# Intercellular adhesion molecule 2 (ICAM2) in Homo sapiens

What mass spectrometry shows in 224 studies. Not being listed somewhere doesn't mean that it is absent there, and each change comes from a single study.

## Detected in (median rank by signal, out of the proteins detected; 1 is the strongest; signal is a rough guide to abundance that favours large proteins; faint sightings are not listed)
- kidney endothelial cells [#240 of 8500 (1 study)]
- lung endothelial cells [#250 of 8500 (1 study)]
- endothelial colony forming cells [#260 of 8300 (1 study)]
- brain endothelial cells [#270 of 8500 (1 study)]
- cardiac endothelial cells [#330 of 8400 (1 study)]
- brain microvascular endothelial cells [#390 of 6500 (2 studies, 270 to 510)]
- lung microvascular endothelial cells [#330 of 4600 (1 study)]
- EA.hy926 cells [#490 of 7900 (2 studies, 460 to 530)]
- blood outgrowth endothelial cells [#520 of 8300 (1 study)]
- liver endothelial cells [#590 of 8400 (1 study)]
- umbilical vein endothelial cells [#590 of 5400 (5 studies, 330 to 1100)]
- HUVEC [#640 of 6000 (7 studies, 140 to 1900)]
- aortic endothelial cells [#710 of 6100 (2 studies, 400 to 1000)]
- urine [#350 of 1300 (10 studies, middle half 270 to 470)]
- blood platelets [#470 of 1900 (3 studies, 390 to 710)]
- platelets [#620 of 3100 (7 studies, 290 to 1100)]
- dermal lymphatic endothelial cells [#770 of 4600 (1 study)]
- blood serum [#260 of 500 (4 studies, 190 to 340)]
- blood plasma [#300 of 530 (18 studies, middle half 240 to 340)]
- aqueous humor [#530 of 1500 (2 studies, 480 to 580)]
- follicular fluid [#480 of 980 (1 study)]
- endothelial cells [#830 of 2700 (2 studies, 150 to 1500)]
- amniotic fluid [#710 of 1700 (2 studies, 500 to 920)]
- HEL cells [#1300 of 5500 (1 study)]
- MEG-01 cells [#1600 of 7300 (2 studies, 1400 to 1700)]
- coronary artery endothelial cells [#1200 of 3900 (4 studies, 490 to 1800)]
- cerebrospinal fluid [#600 of 930 (6 studies, 370 to 820)]
- bronchoalveolar lavage fluid [#890 of 2000 (1 study)]
- liver sinusoidal endothelial cells [#1700 of 6800 (1 study)]
- AML blasts [#1500 of 5800 (2 studies, 200 to 2900)]
- peripheral blood mononuclear cells [#1700 of 6300 (3 studies, 1400 to 3900)]
- Ewing sarcoma cells [#1900 of 7300 (1 study)]
- iPSC-derived endothelial cells [#1800 of 6700 (1 study)]
- Jurkat cells [#1800 of 6500 (11 studies, middle half 1500 to 2500)]
- placenta barrier model [#1900 of 7000 (1 study)]
- thoracic aorta [#1900 of 6800 (1 study)]
- blood [#1400 of 3400 (1 study)]
- dermal microvascular endothelial cells [#2100 of 6500 (1 study)]
- heart left ventricle [#2200 of 6800 (2 studies, 1900 to 2500)]
- AMO-1 cells [#2200 of 5300 (1 study)]
- ECRF24 cells [#1800 of 3300 (1 study)]
- SK-N-BE(2)-C cells [#2200 of 4700 (1 study)]
- UT-7 cells [#2500 of 5900 (1 study)]
- SK-N-BE(2) cells [#2900 of 7600 (1 study)]
- internal thoracic artery endothelial cells [#1900 of 3000 (1 study)]
- RS4;11 cells [#2600 of 5800 (1 study)]
- intermediate monocytes [#2200 of 4100 (1 study)]
- bile duct [#2400 of 4600 (1 study)]
- BE(2)-C cells [#3000 of 7400 (1 study)]
- lymphoblastoid cells [#1800 of 2700 (1 study)]
- lung [#3400 of 8800 (3 studies, 3300 to 5200)]
- leukemic stem/progenitor cells [#3200 of 7800 (1 study)]
- spleen [#2100 of 3200 (1 study)]
- Ramos cells [#2800 of 5500 (2 studies, 2300 to 3400)]
- naive T cells [#2800 of 5400 (1 study)]
- subcutaneous adipose tissue [#2700 of 4800 (2 studies, 1500 to 3800)]
- CD34+ bone marrow cells [#2500 of 4100 (1 study)]
- K562 cells [#3300 of 6900 (9 studies, middle half 3200 to 3700)]
- SET-2 cells [#3100 of 5900 (1 study)]
- T-ALL cells [#3500 of 7500 (1 study)]
- OCI-Ly1 cells [#3700 of 7900 (1 study)]
- RC-K8 cells [#3700 of 7800 (1 study)]
- OCI-AML2 cells [#2800 of 4400 (1 study)]
- MOLT-4 cells [#3300 of 6100 (1 study)]
- KMS-34 cells [#2900 of 4700 (1 study)]
- AML cells [#3300 of 6000 (1 study)]
- lymphoma cell lines [#4100 of 9100 (1 study)]
- HEL92.1.7 cells [#3300 of 5800 (1 study)]
- peripheral blood leukemia cells [#3300 of 5700 (2 studies, 2800 to 3800)]
- OVCAR-8 cells [#3500 of 6300 (2 studies)]
- mobilized peripheral blood CD34+ cells [#4000 of 8300 (1 study)]
- NCI-H929 cells [#4100 of 8500 (1 study)]
- MM.1S cells [#3700 of 6800 (3 studies, 2300 to 3900)]
- SEM cells [#4100 of 8100 (1 study)]
- CD4+CCR6+ T cells [#3300 of 5000 (1 study)]
- memory T cells [#3500 of 5500 (1 study)]
- SD-1 cells [#3600 of 5700 (1 study)]
- RPMI-8226 cells [#3800 of 6200 (2 studies, 3200 to 4400)]
- right atrium [#3600 of 5300 (1 study)]
- left ventricle [#3700 of 5600 (4 studies, 2400 to 4200)]
- myocardium [#3900 of 6000 (1 study)]
- SW480 cells [#4700 of 8500 (3 studies, 2700 to 5500)]
- CD4+ T cells [#4500 of 7700 (2 studies, 4200 to 4700)]
- peripheral blood AML blasts [#3800 of 5500 (1 study)]
- jejunal mucosa [#4100 of 6400 (1 study)]
- SW620 cells [#4400 of 7200 (2 studies, 4300 to 4400)]
- bone marrow plasma cells [#4100 of 5900 (1 study)]
- TT cells [#4700 of 8100 (1 study)]
- OPM-2 cells [#4800 of 8100 (1 study)]
- U937 cells [#4600 of 7300 (1 study)]
- SU.86.86 cells [#4900 of 7900 (1 study)]
- JJN-3 cells [#5200 of 8400 (1 study)]
- cultured cancer cells [#5100 of 8300 (1 study)]
- Huh7 cells [#5200 of 8600 (2 studies, 5000 to 5500)]
- MDA-MB-231 cells [#5100 of 7700 (1 study)]
- HMy2.C1R cells [#5200 of 7700 (1 study)]
- LS1034 cells [#5200 of 7900 (1 study)]
- colorectal tumor [#6000 of 10000 (1 study)]

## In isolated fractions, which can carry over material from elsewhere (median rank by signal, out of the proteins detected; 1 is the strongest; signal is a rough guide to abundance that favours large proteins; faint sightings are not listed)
- BEL-1 cells, cell surface [#14 of 2300 (1 study)]
- TOM-1 cells, cell surface [#38 of 2300 (1 study)]
- SEM cells, cell surface [#40 of 2400 (1 study)]
- REH cells, cell surface [#45 of 2300 (1 study)]
- B-ALL cell lines, cell surface [#29 of 750 (1 study)]
- RS4;11 cells, cell surface [#66 of 2600 (1 study)]
- B cells, cell surface [#27 of 380 (1 study)]
- KOPN-8 cells, cell surface [#74 of 2100 (1 study)]
- L363 cells, cell surface [#97 of 3000 (1 study)]
- B cells, cell surface (Homo sapiens with Human gammaherpesvirus 4) [#40 of 410 (1 study)]
- CD4+ T cells, cell surface [#44 of 420 (1 study)]
- AMO-1 cells, cell surface [#110 of 2600 (3 studies, 61 to 260)]
- myeloma cell lines, cell surface [#64 of 850 (1 study)]
- SUP-B15 cells, cell surface [#110 of 2300 (1 study)]
- blood plasma, perchloric acid-soluble fraction [#59 of 660 (1 study)]
- BV-173 cells, cell surface [#120 of 2500 (1 study)]
- MM.1S cells, cell surface [#130 of 2900 (1 study)]
- OVCAR-8 cells, cell surface [#95 of 1300 (1 study)]
- umbilical vein endothelial cells, mitochondria [#150 of 2900 (1 study)]
- BJAB cells, cell surface [#86 of 940 (1 study)]
- ARH-77 cells, cell surface [#170 of 2500 (1 study)]
- EBV B lymphoblastoid cells, cell surface [#190 of 2700 (1 study)]
- monocytes, cell surface [#82 of 500 (1 study)]
- RPMI 8226 cells, cell surface [#200 of 2900 (2 studies, 170 to 230)]
- SupT1 cells, virions (Homo sapiens with Human immunodeficiency virus 1) [#77 of 370 (1 study)]
- umbilical vein endothelial cells, mitochondria (Homo sapiens with Acinetobacter baumannii) [#210 of 2600 (1 study)]
- CD138+ myeloma plasma cells, cell surface [#110 of 510 (1 study)]
- blood serum, depleted of abundant proteins [#200 of 960 (4 studies, 54 to 260)]
- blood plasma, extracellular vesicles [#300 of 1800 (5 studies, 120 to 440)]
- coronary artery endothelial cells, nucleus [#250 of 1200 (1 study)]
- blood plasma, depleted of abundant proteins [#280 of 1300 (10 studies, middle half 71 to 380)]
- plasma cells, cell surface [#460 of 3500 (1 study)]
- NBL-S cells, plasma membrane [#580 of 4800 (1 study)]
- SK-N-BE(2)-C cells, plasma membrane [#590 of 4900 (1 study)]
- endothelial cells, extracellular vesicles [#300 of 1100 (1 study)]
- HUVEC, extracellular matrix deposit [#420 of 1700 (1 study)]
- platelets, secretome [#440 of 1900 (1 study)]
- HUVEC, culture medium [#590 of 3100 (1 study)]
- colorectal cancer organoids, culture medium [#660 of 3700 (1 study)]
- apoptotic bodies, extracellular vesicles [#550 of 2200 (1 study)]
- pancreatic cancer cell lines, cell surface [#720 of 3600 (1 study)]
- SW480 cells, culture medium [#860 of 5100 (1 study)]
- Jurkat cells, extracellular vesicles [#750 of 3600 (1 study)]
- LS1034 cells, culture medium [#1000 of 5700 (1 study)]
- pancreatic cancer cell lines, culture medium [#800 of 2900 (2 studies, 410 to 1200)]
- neuroblastoma xenograft, plasma membrane [#1100 of 4300 (1 study)]
- NB-EBC1 cells, plasma membrane [#1300 of 5000 (1 study)]
- cerebral cortex, microvessels [#1700 of 6100 (1 study)]

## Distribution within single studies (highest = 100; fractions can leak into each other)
- haematopoietic and lymphoid cancer cell lines 100, pancreas cancer cell lines 39, large intestine cancer cell lines 31, urinary tract cancer cells 23, down to soft tissue cancer cell lines 5
- HBMEC/ciB cells plasma membrane 100, HBMEC/ciB cells crude membranes 57, hCMEC/D3 cells plasma membrane 8, hCMEC/D3 cells crude membranes 4
- HCC1937 cells 100, MDA-MB-231 cells 29, MDA-MB-453 cells 9, MDA-MB-468 cells 8, down to HCC1599 cells 6
- liver sinusoidal endothelial cells 100, Kupffer cells 26
- SEM cells cell surface 100, BEL-1 cells cell surface 92, TOM-1 cells cell surface 86, REH cells cell surface 70, down to EBV B lymphoblastoid cells cell surface 13
- UT-7 cells 100, RS4;11 cells 94, SET-2 cells 68, HEL92.1.7 cells 54, down to Kasumi-1 cells 8
- MOLT-14 cells 100, PF-382 cells 59, RPMI-8402 cells 56, MOLT-13 cells 55, down to 380 cells 18
- HUVEC 100, iPSC-derived endothelial cells 6
- Jurkat cells 100, SK-N-AS cells 11, CAL-33 cells 7, HEK293T cells 6
- Jurkat cells 100, K562 cells 69
- fractions of MDA-MB-231 cells: motile vesicles 100, blebbisomes 42, large extracellular vesicles 38, small extracellular vesicles 15

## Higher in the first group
- 10 mM FAC vs untreated, in human Huh7 hepatoma cells: 1.7x (n=4)
- iPSC-derived endothelial cells (day 21) vs undifferentiated iPSCs, in human iPSC-derived endothelial cells vs human induced pluripotent stem cells: quantified only in iEC (n=3)
- MYLIP knockdown vs non-targeting control, in lysosomes isolated by Lyso-IP from human K562 CRISPRi cells (total lysosomal extract): 1.4x (n=3)
- WEHI-092 (6 h) vs DMSO, in human MDA-MB-231 breast cancer cells: 1.7x (n=5)
- hypoxia vs normoxia, both at pH 7.4, in human SW1222 colorectal cancer cells: 2x (n=3)
- prostratin vs untreated, in human U937 promonocytic cells: 2x (n=3)
- reconditioning with whole blood vs decellularized, in tissue-engineered human veins: 7.3x (n=15)

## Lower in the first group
- adrenocortical tumour vs normal adrenal tissue, in adrenal gland tissue from children: 1.5x (n=32)
- EBV infection (2 days) vs uninfected, in primary B cells isolated from human peripheral blood and cultured: 1.6x (n=3)
- WEHI-092 (10 µM, 6 h) vs DMSO, in human DLD-1 colorectal cancer cells: 1.9x (n=5)
- WEHI-092 (6 h) vs DMSO, in human DLD-1 colorectal adenocarcinoma cells: 1.9x (n=5)
- late basophilic stage vs proerythroblast/early basophilic stage, in FACS-sorted erythroid cells from in vitro differentiation of human CD34+ hematopoietic stem and progenitor cells: 1.8x (n=4)
- MERS-CoV infection (24 h) vs mock, in human Huh7 hepatoma cells: 1.8x (n=3)
- CTL019 CAR-T cells (3 days) vs no CAR-T cells, non-targeting control, in human JeKo-1 mantle cell lymphoma cells with CRISPR activation: 2.4x (n=3)
- ATP6V1E1 knockdown vs non-targeting control, in lysosomes isolated by Lyso-IP from human K562 CRISPRi cells (total lysosomal extract): 1.4x (n=3)
- lung tumor vs normal tumor-adjacent tissue, in lung tissue of non-small cell lung cancer patients: 2.3x (n=25)
- 100 nM crenolanib vs DMSO control, in extracellular vesicles secreted by human MOLM-14 acute myeloid leukemia cells: 1.7x (n=3)
- 10 nM crenolanib plus 50 nM HPI-1 vs DMSO control, in extracellular vesicles secreted by human MOLM-14 acute myeloid leukemia cells: 1.7x (n=3)
- EZH2 inhibitor vs DMSO, in human OCI-Ly7 diffuse large B cell lymphoma cells: 1.7x (n=4)
- EZH2 inhibitor vs DMSO, in human OCI-Ly8 diffuse large B cell lymphoma cells: 1.8x (n=4)
- DOT1L inhibitor plus EZH2 inhibitor vs DMSO, in human OCI-Ly8 diffuse large B cell lymphoma cells: 1.8x (n=4)
- 2 days after wounding vs 1 day after wounding, in full-thickness skin biopsies from leg wounds of healthy older adults: 1.7x (n=14)
- 7 days after wounding vs 1 day after wounding, in full-thickness skin biopsies from leg wounds of healthy older adults: 1.5x (n=14)
- acidic pH 6.4 vs pH 7.4, both in hypoxia, in human SW1222 colorectal cancer cells: 2.7x (n=3)
- chronic vs acute stimulation at day 6, in in vitro stimulated primary human T cells: 4.9x (n=3)
- chronic vs acute stimulation at day 8, in in vitro stimulated primary human T cells: 4.8x (n=3)
- CKD stage 3 vs healthy controls, in urine of adult people: 5.9x (n=6)
- CKD stage 5 vs healthy controls, in urine of adult people: 34x (n=6)
- CKD stage 5 vs CKD stage 1, in urine of adult people: 19x (n=9)

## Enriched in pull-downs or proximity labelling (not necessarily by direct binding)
- mEGFP-STXBP5 VAMP-like domain pull-down vs mEGFP alone, in GFP-nanobody pull-downs from human endothelial cells expressing mEGFP-tagged proteins: 2.4x (n=3)
- surface biotinylation pull-down vs non-biotinylated control, in KMT2A-rearranged B-cell precursor acute lymphoblastic leukemia patient-derived xenograft cells isolated from spleens of NSG mice: quantified only in Biotinylated (n=11)
- Rab27a-APEX2 pull-down vs NES-APEX2 pull-down, in streptavidin pull-downs of biotinylated proteins from human umbilical vein endothelial cells (HUVEC): 4.2x (n=3)
- Rab3b-APEX2 pull-down vs NES-APEX2 pull-down, in streptavidin pull-downs of biotinylated proteins from human umbilical vein endothelial cells (HUVEC): 3.2x (n=3)

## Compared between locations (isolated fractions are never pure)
- CAF secretome vs colorectal cancer cell secretome, in Homo sapiens culture medium: 2.2x lower (n=9)
- membrane/organelle fraction vs cytosol, resting cells, in Homo sapiens CD4+ T cells: 2.7x higher (n=3)
- plasma membrane vs crude membrane in HBMEC/ciB cells, in Homo sapiens HBMEC/ciB cells: 1.7x higher (n=3)
- HBMEC/ciB vs hCMEC/D3 plasma membrane, in Homo sapiens plasma membrane: 13x higher (n=3)
- plasma membrane vs crude membrane in hCMEC/D3 cells, in Homo sapiens hCMEC/D3 cells: 1.8x higher (n=3)
- immortalized HCMEC/D3 cells vs primary HBMVEC, in Homo sapiens: 15x lower (n=3)
- HUVECs vs iPSCs, in Homo sapiens: quantified only in HUVEC (n=3)
- 100,000 g pellet vs 10,000 g pellet, in extracellular vesicles from conditioned medium of human Jurkat cells: 2.3x higher (n=3)
- MoVes vs small EVs, in extracellular vesicles from human MDA-MB-231 breast cancer cells: 6.8x higher (n=3)
- RS4;11 B-ALL cells vs EBV B lymphoblastoid cells, in Homo sapiens cell surface: 2.8x higher (n=3)